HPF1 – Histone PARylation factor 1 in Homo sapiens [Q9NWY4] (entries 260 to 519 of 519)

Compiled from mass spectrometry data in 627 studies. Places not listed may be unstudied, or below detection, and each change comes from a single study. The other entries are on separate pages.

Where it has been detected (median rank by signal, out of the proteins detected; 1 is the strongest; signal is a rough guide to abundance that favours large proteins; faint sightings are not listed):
- ME-1 cells	#3200 of 5800 (1 study)
- OCI-AML5 cells	#3300 of 5900 (1 study)
- HCT-15 cells	#3300 of 5900 (2 studies, 2300 to 4200)
- QBI-293 cells	#3600 of 7000 (1 study)
- SK-MEL-28 cells	#4400 of 11000 (1 study)
- CHME3 cells	#2600 of 3800 (1 study)
- Huh7 cells	#3700 of 7600 (7 studies, 2900 to 5000)
- LM3 cells	#3100 of 5300 (1 study)
- AMO-1 cells	#3100 of 5300 (1 study)
- CD8+ CAR-T cells	#3400 of 6400 (1 study)
- NCI-H292 cells	#3300 of 6000 (1 study)
- Caco-2 cells	#3600 of 6800 (3 studies, 1500 to 3700)
- CD4+ T cells	#3800 of 7700 (2 studies, 2400 to 5200)
- OECM-1 cells	#3500 of 6700 (1 study)
- AC16 cells	#3500 of 6500 (2 studies, 2900 to 4000)
- skin tumor	#3500 of 6500 (1 study)
- A375 cells	#3500 of 6500 (8 studies, middle half 3200 to 3600)
- CD34+ bone marrow cells	#2800 of 4100 (1 study)
- ovarian clear cell carcinoma cells	#3400 of 6100 (1 study)
- BeWo b30 cells	#2800 of 4000 (1 study)
- SK-OV-3 cells	#2900 of 4400 (2 studies, 2500 to 3300)
- breast tumor	#3100 of 4900 (1 study)
- A549 cells (Homo sapiens with Human adenovirus C serotype 5)	#3300 of 5600 (1 study)
- high-grade glioma	#3000 of 4600 (1 study)
- T24 cells	#3900 of 7700 (2 studies, 3500 to 4300)
- temporal cortex	#3200 of 5300 (1 study)
- brain endothelial cells	#4100 of 8500 (1 study)
- MelJuSo cells	#3600 of 6700 (1 study)
- OCI-AML3 cells	#3500 of 6000 (1 study)
- BT40 cells	#3100 of 4600 (1 study)
- Mono-Mac-6 cells	#3500 of 6000 (1 study)
- A-498 cells	#3900 of 7400 (1 study)
- liver sinusoidal endothelial cells	#3700 of 6800 (1 study)
- SIG-M5 cells	#3500 of 5800 (1 study)
- pelvis bone marrow	#3300 of 5500 (1 study)
- pelvis	#3300 of 5400 (1 study)
- cholangiocytes	#3900 of 7500 (1 study)
- MCF-7 cells	#3800 of 7000 (14 studies, middle half 3100 to 4100)
- SNU-423 cells	#3700 of 6600 (1 study)
- HPAC cells	#3600 of 6100 (1 study)
- OV231 cells	#3900 of 7200 (1 study)
- vertebra	#3500 of 5700 (1 study)
- KBM-7 cells	#4000 of 7500 (1 study)
- DAOY cells	#3800 of 7000 (1 study)
- Caco-2 cells (Homo sapiens with Severe acute respiratory syndrome coronavirus 2)	#3600 of 6300 (2 studies, 3500 to 3800)
- bladder cancer cell lines	#3200 of 4900 (1 study)
- COR-L24 cells	#4200 of 8500 (1 study)
- iPSC-derived microglia	#3700 of 6500 (1 study)
- UT-7 cells	#3500 of 5900 (1 study)
- D283 Med cells	#4500 of 9600 (1 study)
- A549 cells (Homo sapiens with Severe acute respiratory syndrome coronavirus 2)	#3600 of 6000 (2 studies, 3200 to 4000)
- BT-549 cells	#3900 of 7200 (2 studies, 3800 to 4100)
- prostate cancer organoids	#3900 of 7100 (1 study)
- HUVEC	#4000 of 7500 (4 studies, 3400 to 4900)
- MM6 cells	#3600 of 5900 (1 study)
- fibroblasts	#4000 of 7300 (3 studies, 3500 to 4600)
- BT-474 cells	#3600 of 6100 (3 studies, 2900 to 4400)
- GAMG cells	#3900 of 7000 (2 studies, 3200 to 4600)
- fibroblasts (Homo sapiens with Human betaherpesvirus 5)	#3900 of 6900 (1 study)
- IMR-90 cells	#4100 of 7500 (1 study)
- A549-ACE2 cells	#3500 of 5700 (3 studies, 2700 to 3500)
- OVCAR-3 cells	#4400 of 8700 (2 studies, 4000 to 4800)
- liver spheroids	#3700 of 5900 (1 study)
- mesenchymal stem cells	#3900 of 6900 (2 studies, 3700 to 4200)
- THP-1 cells (Homo sapiens with Semliki Forest virus)	#3300 of 4900 (1 study)
- PC-3 cells	#4100 of 7500 (5 studies, 2500 to 5200)
- H4 cells	#3400 of 5100 (1 study)
- SD-1 cells	#3600 of 5700 (1 study)
- kidney endothelial cells	#4400 of 8500 (1 study)
- HPNE cells	#3400 of 4900 (1 study)
- HepG2 cells	#4400 of 8200 (9 studies, middle half 3900 to 4800)
- Calu-3 cells (Homo sapiens with Severe acute respiratory syndrome coronavirus 2)	#4100 of 7400 (2 studies, 3900 to 4400)
- T47D cells	#3700 of 5700 (4 studies, 2100 to 4200)
- AsPC-1 cells	#4000 of 6700 (1 study)
- Burkitt lymphoma tumor	#3400 of 4900 (1 study)
- OCI-AML2 cells	#3800 of 6100 (1 study)
- MEG-01 cells	#4200 of 7300 (2 studies, 3800 to 4500)
- pancreatic neuroendocrine neoplasm	#4100 of 7000 (1 study)
- endothelial colony forming cells	#4500 of 8300 (1 study)
- prostate cancer cells	#4500 of 8400 (2 studies, 4100 to 4900)
- dermal microvascular endothelial cells	#4000 of 6500 (1 study)
- Flp-In 293 cells	#4300 of 7700 (1 study)
- lung	#4900 of 9800 (2 studies, 4300 to 5500)
- TEX cells	#4100 of 6800 (1 study)
- LGG275 astrocytoma cells	#3600 of 5300 (1 study)
- aortic endothelial cells	#4600 of 8600 (1 study)
- A431 cells	#4500 of 8000 (2 studies, 3500 to 5400)
- aortic smooth muscle cells	#3600 of 5300 (1 study)
- HaCaT cells	#4600 of 8400 (3 studies, 3900 to 5000)
- Panc 10.05 cells	#3700 of 5500 (1 study)
- iPSC-derived astrocytes	#4200 of 6900 (2 studies, 3500 to 4900)
- Huh7 cells (Homo sapiens with SARS coronavirus)	#4100 of 6500 (1 study)
- HaCaT cells (Homo sapiens with Human alphaherpesvirus 1)	#3900 of 5800 (1 study)
- 22Rv1 cells	#4100 of 6300 (4 studies, 3100 to 5000)
- HCCLM3 cells	#3900 of 5800 (1 study)
- ovarian tumor	#4600 of 8100 (2 studies, 4500 to 4700)
- umbilical vein endothelial cells	#4100 of 6500 (1 study)
- VL-17A cells	#4000 of 6100 (1 study)
- HFFF2 cells (Homo sapiens with Human betaherpesvirus 5)	#4200 of 6800 (1 study)
- DKFZ-BT66 cells	#3900 of 5700 (1 study)
- THP-1 macrophages	#3800 of 5500 (3 studies, 2400 to 4500)
- LS1034 cells	#4600 of 7900 (1 study)
- BT-20 cells	#4000 of 6000 (2 studies, 2500 to 5500)
- WM239A cells	#4400 of 7200 (1 study)
- skin organoid epidermis	#4300 of 7100 (1 study)
- placenta barrier model	#4300 of 7000 (1 study)
- colorectal tumor	#5200 of 10000 (1 study)
- pancreas	#4100 of 6200 (1 study)
- HFFF2 cells	#4300 of 6700 (1 study)
- KM12C cells	#4300 of 6800 (1 study)
- K029A cells	#4300 of 6600 (1 study)
- colon organoids	#4600 of 7500 (1 study)
- SU.86.86 cells	#4700 of 7900 (1 study)
- NCI-H2030 cells	#4200 of 6200 (1 study)
- Hep3B2.1-7 cells	#4300 of 6600 (1 study)
- A549-hACE2 cells	#4400 of 6700 (1 study)
- RPMI-8226 cells	#4200 of 6200 (2 studies, 3400 to 5100)
- A549-hACE2 cells (Homo sapiens with Severe acute respiratory syndrome coronavirus 2)	#4400 of 6700 (1 study)
- lung endothelial cells	#5000 of 8500 (1 study)
- liver endothelial cells	#5000 of 8400 (1 study)
- brain	#4300 of 6300 (1 study)
- cardiac endothelial cells	#5100 of 8400 (1 study)
- MCF10A cells	#4700 of 7300 (4 studies, 3900 to 5300)
- renal proximal tubular epithelial cells (Homo sapiens with BK polyomavirus)	#4800 of 7500 (1 study)
- lung adenocarcinoma cells	#4700 of 7100 (2 studies, 3400 to 6000)
- breast	#4700 of 7300 (1 study)
- renal proximal tubular epithelial cells	#4900 of 7500 (1 study)
- THP-1 macrophages (Homo sapiens with Vaccinia virus)	#4800 of 7200 (1 study)
- iPSC-derived dopaminergic neurons	#5300 of 8800 (1 study)
- osteosarcoma cells	#4800 of 7100 (1 study)
- 1BR3-hTERT cells	#4900 of 7400 (1 study)
- kidney tubular epithelial cells	#5500 of 9200 (1 study)
- Calu-3 cells	#5000 of 7400 (1 study)
- TT cells	#5300 of 8100 (1 study)
- blood outgrowth endothelial cells	#5400 of 8300 (1 study)
- head and neck squamous cell carcinoma tumor	#5700 of 9200 (1 study)
- urothelial cells	#5200 of 7500 (1 study)
- urothelial cells (Homo sapiens with BK polyomavirus)	#5200 of 7500 (1 study)
- MD55A3 cells	#5300 of 7700 (1 study)
- iPSC-derived macrophages	#5900 of 9100 (1 study)
- HT-29 cells	#6100 of 9100 (3 studies, 3100 to 6300)
- SW1463 cells	#5900 of 8600 (1 study)

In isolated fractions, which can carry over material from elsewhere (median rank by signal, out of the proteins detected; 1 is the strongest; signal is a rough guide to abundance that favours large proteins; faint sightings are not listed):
- HEK293F cells, cytoplasm	#900 of 5700 (1 study)
- HEK293F cells, nucleus	#1100 of 5100 (1 study)
- HEK293T cells, microsomes	#1700 of 6400 (1 study)

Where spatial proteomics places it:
- nucleus	U2OS cells, NCI-H1568 cells, CFBE41o- cells

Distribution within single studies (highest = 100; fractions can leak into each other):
- autonomic ganglia cancer cell lines 100, haematopoietic and lymphoid cancer cell lines 75, bone cancer cell lines 60, large intestine cancer cell lines 50, down to upper aerodigestive tract cancer cell lines 19
- CAL-51 cells 100, HCC38 cells 81, SUM149PT cells 69, MDA-MB-157 cells 62, down to MCF7 cells 50
- induced pluripotent stem cells 100, RKO cells 83, HT-29 cells 28
- embryoid bodies 100, embryonic stem cells 70, foreskin fibroblasts 57
- ML-2 cells 100, Kasumi-1 cells 92, RS4;11 cells 92, THP-1 cells 89, down to KG-1a cells 16
- RPMI-7951 cells 100, SH-4 cells 76, SK-MEL-1 cells 66, G-361 cells 66, down to SK-MEL-3 cells 47
- Jurkat cells 100, MOLT-3 cells 90, COG-LL-317 cells 84, MOLT-13 cells 79, down to 697 cells 16
- COR-L24 cells 100, SU.86.86 cells 61, TT cells 46, KYSE-270 cells 30
- Jurkat cells 100, HEK293T cells 56, SK-N-AS cells 54, CAL-33 cells 23
- HLF cells 100, HLE cells 76, Huh7 cells 41, PLC/PRF/5 cells 37, down to SNU-182 cells 8
- Jurkat cells 100, SK-MEL-2 cells 69, LPS141 cells 55, SK-MEL-147 cells 46, down to NCI-H2030 cells 26
- MIA PaCa-2 cells 100, HPAC cells 41, AsPC-1 cells 34, Panc 10.05 cells 31, down to SW1990 cells 2
- HLF cells 100, HLE cells 76, Huh7 cells 42, PH5CH-LTm cells 41, down to SNU-182 cells 8
- fractions of HEK293T cells: whole 100, microsomes 69, REEP5-positive ER membrane vesicles 43

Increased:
- SARS-CoV-2 infection (24 h) vs mock — human Calu-3 cells — 1.7x (n=3)
- embryoid bodies vs iPSCs — embryoid bodies differentiated from human hi12 iPSCs vs human hi12 induced pluripotent stem cells — 1.3x (n=3)
- embryoid body differentiation vs undifferentiated stem cells — embryoid bodies differentiated from human H9 embryonic stem cells vs human H9 embryonic stem cells — 1.4x (n=3)
- embryoid body differentiation vs undifferentiated stem cells — embryoid bodies differentiated from human HS980 embryonic stem cells vs human HS980 embryonic stem cells — 1.3x (n=3)
- 5 µM FRB44 vs untreated — patient-derived GNS166 glioma stem cells cultured as adherent neural stem cell cultures — 1.7x (n=4)
- 5 µM FRB56 vs untreated — patient-derived GNS166 glioma stem cells cultured as adherent neural stem cell cultures — 1.8x (n=4)
- heat shock vs control — crude chromatin fraction of human HEK293 cells — 7.2x (n=3)
- heat shock followed by recovery vs control — crude chromatin fraction of human HEK293 cells — 6.3x (n=3)
- HNF4A DNA-binding domain deletion vs wild type, at day 16 — immature hepatocytes (day 16 of differentiation) derived from human embryonic stem cells — 1.5x (n=4)
- day 4 vs day 0 of neuronal differentiation — H9 human embryonic stem cells differentiating into induced neurons by NGN2 induction — 1.4x (n=2)
- day 6 vs day 0 of neuronal differentiation — H9 human embryonic stem cells differentiating into induced neurons by NGN2 induction — 1.6x (n=2)
- day 8 vs day 0 of neuronal differentiation — H9 human embryonic stem cells differentiating into induced neurons by NGN2 induction — 1.5x (n=2)
- day 10 vs day 0 of neuronal differentiation — H9 human embryonic stem cells differentiating into induced neurons by NGN2 induction — 1.4x (n=2)
- day 12 vs day 0 of neuronal differentiation — H9 human embryonic stem cells differentiating into induced neurons by NGN2 induction — 1.5x (n=2)
- iPSC 201B7 vs parental dermal fibroblasts — human induced pluripotent stem cells 201B7 vs human dermal fibroblasts HDF1388 in culture — 3.5x (n=3)
- hepatocellular carcinoma tumor vs adjacent non-tumor tissue — liver tissue from patients with hepatocellular carcinoma — 1.6x (n=124)
- large cell neuroendocrine carcinoma vs adenocarcinoma — early-stage non-small cell lung cancer tumours — 1.4x (n=10)
- STARD7 shRNA knockdown vs control shRNA — human MCF7 breast cancer cells — 2x (n=3)
- 3T3-L1A-derived extracellular vesicles (2 µg/ml, 48 h) vs untreated — human MCF-7 breast cancer cells — 2x (n=9)
- ONECUT2 induction with doxycycline vs uninduced — human NCI-H510 small cell lung cancer cells with doxycycline-inducible ONECUT2 — 1.7x (n=4)
- in vivo matured MII vs germinal vesicle stage — human oocytes — 6.5x (n=12)
- 5 uM brequinar (7 days) vs DMSO — human PaTu-8902 pancreatic cancer cells — 1.6x (n=3)
- 2% DMSO vs N2B27 medium without DMSO — human naive pluripotent stem cells differentiated in 2D culture toward trophectoderm — 1.5x
- olaparib vs DMSO, both ARH3 knockout with 90 min H2O2 — chromatin fraction of human U2OS ARH3 knockout cells — 2.1x (n=4)

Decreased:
- 6 Gy irradiation (48 h) vs untreated, in PBRM1 knockout cells — human 1BR3-hTERT immortalized fibroblasts — 2.3x (n=2)
- bleomycin (60 ug/mL, 72 h) vs DMSO control — human A549 lung adenocarcinoma cells — 1.6x (n=5)
- EBV infection (2 days) vs uninfected — primary B cells isolated from human peripheral blood and cultured — 1.5x (n=3)
- 24 h after induction vs uninduced, both DMSO vehicle — chromatin fraction of human BLaER1 cells — 1.7x (n=3)
- colorectal cancer tumor vs adjacent normal tissue — colon tissue from colorectal cancer patients — 1.7x (n=45)
- differentiated cells vs stem cells — differentiated epithelial cells of human colon organoids grown in vitro vs stem cells of human colon organoids grown in vitro — 1.5x (n=3)
- rosiglitazone vs solvent control — adipocytes differentiated in culture from stromal vascular fraction cells of human subcutaneous adipose tissue — 2.1x (n=7)
- HSV-1 infection 48 h vs 0 h — human gingival fibroblasts cultured in vitro — 1.8x (n=3)
- HSV-1 infection 72 h vs 0 h — human gingival fibroblasts cultured in vitro — 1.6x (n=3)
- chronic heat stress 39 °C for 1 day vs 37 °C, wild type — human HEK293T cells — 1.7x (n=3)
- chronic heat stress 39 °C for 4 days vs 37 °C, wild type — human HEK293T cells — 1.8x (n=3)
- cPDS vs untreated — human HEK293T cells — 1.5x (n=5)
- narciclasine (24 h) vs DMSO — human HMC3 microglial cells — 1.7x (n=3)
- Torin2 (24 h) vs DMSO — human HMC3 microglial cells — 1.8x (n=3)
- miR-940 overexpression vs control pre-miR transfection — human HT-1080 fibrosarcoma cells — 1.5x (n=4)
- PSTK knockout vs wild type, both treated with BSO — human HT-1080 cells — 2.7x (n=5)
- replicative senescent vs proliferative, both ATP-supplemented — NP-40-insoluble fraction of human IMR90 lung fibroblasts — 1.7x (n=4)
- replicative senescent vs proliferative — NP-40-soluble fraction of human IMR90 lung fibroblasts — 1.6x (n=4)
- replicative senescent vs proliferative, both ATP-supplemented — NP-40-soluble fraction of human IMR90 lung fibroblasts — 1.6x (n=4)
- replicative senescent vs proliferative — total lysate of human IMR90 lung fibroblasts — 1.5x (n=4)
- Inflachromene (5 days) vs untreated — proliferative early-passage human IMR90 lung fibroblasts — 2x (n=3)
- serum starvation (0.01% FBS, 1 day) vs complete medium — proliferative early-passage human IMR90 lung fibroblasts — 1.8x (n=3)
- induced hepatocytes vs iPSCs, both control — induced hepatocytes differentiated from human iPSCs in culture vs human induced pluripotent stem cells — 1.8x (n=5)
- 9 days of differentiation vs undifferentiated iPSCs — human iPSC-derived NGN2-induced glial-free excitatory neurons (igNeurons) differentiated from iPSCs — 3.6x (n=3)
- day 40 neurons vs undifferentiated iPSCs — human iPSC-derived NGN2-induced glial-free excitatory neurons (igNeurons) differentiated from iPSCs — quantified only in iPSC day 0 (n=3)
- pro-fibrotic conditions (no bFGF, higher seeding density) vs control (bFGF) — decellularized extracellular matrix deposited by iPSC-derived cardiac fibroblasts — 3.1x (n=3)
- day 60 vs day 5 of maturation, wild type — human iPSC-derived cardiomyocytes — 4.9x (n=3)
- day 60 vs day 5 of maturation, cTnC D65A mutant — human iPSC-derived cardiomyocytes — 2.7x (n=3)
- day 17 of differentiation vs day 0 — human induced pluripotent stem cells differentiated into keratinocytes in culture — 1.9x (n=5)
- day 21 of neuronal differentiation vs undifferentiated iPSCs — human KOLF2.1J iPSCs differentiated into neurons in culture — 1.8x (n=5)
- day 28 of neuronal differentiation vs undifferentiated iPSCs — human KOLF2.1J iPSCs differentiated into neurons in culture — 2x (n=5)
- day 5 vs day 3 of doxycycline-induced NGN3 differentiation — human NGN3-inducible iPSC-derived neurons (NGN3m line) differentiated in culture — 1.8x (n=3)
- day 4 of differentiation vs day 0 iPSCs — human Ff-I01 iPSCs differentiated into hepatocyte-like cells in 2D culture — 1.5x (n=2)
- day 7 of differentiation vs day 0 iPSCs — human Ff-I01 iPSCs differentiated into hepatocyte-like cells in 2D culture — 1.9x (n=3)
- day 9 of differentiation vs day 0 iPSCs — human Ff-I01 iPSCs differentiated into hepatocyte-like cells in 2D culture — 1.7x (n=3)
- day 11 of differentiation vs day 0 iPSCs — human Ff-I01 iPSCs differentiated into hepatocyte-like cells in 2D culture — 2.8x (n=3); this study has 3 more such comparisons
- heat shock (0 h recovery) vs mock shock — NP-40-soluble proteins of human K562 cells — 2.7x (n=3)
- heat shock (1 h recovery) vs mock shock — NP-40-soluble proteins of human K562 cells — 2.2x (n=3)
- heat shock (2 h recovery) vs mock shock — NP-40-soluble proteins of human K562 cells — 2.5x (n=3)
- heat shock (3 h recovery) vs mock shock — NP-40-soluble proteins of human K562 cells — 2.5x (n=3)
- palbociclib (7 days) vs DMSO, in serum-containing medium — human MDA-MB-231 breast cancer cells — 2.1x (n=2)
- palbociclib (7 days) vs DMSO, serum-free medium for the last 24 h — human MDA-MB-231 breast cancer cells — 1.9x (n=3)
- palbociclib (7 days) vs DMSO — serum-free culture medium of human MDA-MB-231 breast cancer cells — 1.9x (n=3)
- crenolanib plus HPI-1 combination vs DMSO control — human MOLM-14 acute myeloid leukemia cells — 1.4x (n=3)
- day 10 vs day 1 of differentiation, with IGF1 — primary human myotubes differentiated in culture from skeletal muscle myoblasts in serum-free medium — 1.9x (n=4)
- DNMT3L knockout vs wild type — chromatin-enriched fraction of human H9 naive pluripotent stem cells — 1.5x (n=3)
- doxycycline-induced CDS2 knockout vs DMSO vehicle — human OMM2.5 uveal melanoma cells expressing Cas9 with a doxycycline-inducible CDS2 sgRNA — 1.3x (n=3)
- RMC-7977 (168 h) vs DMSO — human PANC-1 pancreatic cancer cells — 1.6x (n=3)
- sotorasib (5 days) vs DMSO — human pancreatic ductal adenocarcinoma cells — 1.7x (n=3)
- day 18 vs day 0 of neuronal induction, 2D culture — human ReNcell neural stem cells differentiated into neurons — 1.5x (n=2)
- FT671 vs DMSO, undifferentiated — human SH-SY5Y neuroblastoma cells — 1.8x (n=3)
- differentiation for 10 days vs undifferentiated, wild type — human SH-SY5Y neuroblastoma cells — 2x (n=3)
- MZ1-resistant vs parental — human SUM159 breast cancer cells — 2x (n=4)
- Semliki Forest virus infection vs mock — human THP-1 cells — 1.9x (n=4)
- TNF plus cycloheximide (24 h) vs before treatment — culture supernatant of human THP-1 cells — 2.3x (n=4)
- PMA-differentiated M0 macrophages vs undifferentiated THP-1 monocytes — PMA-differentiated human THP-1 macrophages vs human THP-1 cells — 2x (n=3)
- reconditioning with whole blood vs decellularized — tissue-engineered human veins — 1.7x (n=15)
- etoposide-resistant WERI-ETOR vs parental WERI-RB1 — human WERI-RB1 retinoblastoma cells — 1.8x (n=5)

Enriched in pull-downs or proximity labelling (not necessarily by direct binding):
- StcE E447D pull-down vs unenriched lysate — StcE E447D mucin pull-downs from human Capan-2 pancreatic cancer cell lysate vs human Capan-2 pancreatic cancer cell lysate — 13x (n=3)
- NDUFA9 pull-down vs mitochondrial-targeted control, empty vector, DMSO — streptavidin pull-downs of mitochondrial fractions from human cultured cells expressing TurboID (BF) fusions — 2.2x (n=3)
- IQGAP3 promoter region 2 DNA pull-down vs control pull-down — biotinylated DNA pull-downs from nuclear extracts of human glioblastoma stem cells — quantified only in promoter region 2 (n=2)
- nucleosome pull-down vs empty beads — streptavidin-bead pull-downs from human HEK293T cell lysate — quantified only in nucleosome (n=3)
- chromatosome (unmodified H1.2) pull-down vs empty beads — streptavidin-bead pull-downs from human HEK293T cell lysate — quantified only in chromatosome unmodified (n=3)
- Af1521 beads vs empty beads, with macrodomain 1 mutant PARP14 expressed — Af1521 macrodomain pull-downs from human HEK293T cells expressing YFP-PARP14 vs empty control-bead pull-downs from human HEK293T cells expressing YFP-PARP14 — 2.8x (n=5, technical repeats)

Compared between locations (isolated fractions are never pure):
- blood outgrowth endothelial cells vs umbilical vein endothelial cells, both untreated — Homo sapiens — 2.3x lower (n=3)
- nucleus vs cytosol, resting cells — Homo sapiens CD4+ T cells — 3x lower (n=3)
- membrane/organelle fraction vs cytosol, resting cells — Homo sapiens CD4+ T cells — 2.1x lower (n=3)
- microsomes vs cell lysate — human HEK293T cells expressing cleavable epitope-tagged REEP5 — 1.5x lower (n=3)
- HLE cells vs PH5CH hepatocytes — Homo sapiens — 2.4x higher (n=3)
- HT-29 cells vs iPSCs — Homo sapiens — 3.5x lower (n=3)

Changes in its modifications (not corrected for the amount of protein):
- K149 acetylation (Q9NWY4): HDAC3 knockout with catalytically inactive HDAC3 vs wild type — human HAP1 cells — 1.3x lower (n=3)
- K19 acetylation (Q9NWY4): HDAC3 knockout with catalytically inactive HDAC3 vs wild type — human HAP1 cells — 1.4x lower (n=3)
- K249 acetylation (Q9NWY4): KANSL2 knockout vs wild type — human JJN3 multiple myeloma cells — 1.7x lower (n=4)
- K27 acetylation (Q9NWY4): KANSL2 knockout vs wild type — human JJN3 multiple myeloma cells — 2x lower (n=4)
- K7 acetylation (Q9NWY4): HDAC3 knockout with catalytically inactive HDAC3 vs wild type — human HAP1 cells — 1.9x lower (n=3)
- K7 acetylation (Q9NWY4): KANSL2 knockout vs wild type — human JJN3 multiple myeloma cells — 1.7x lower (n=4)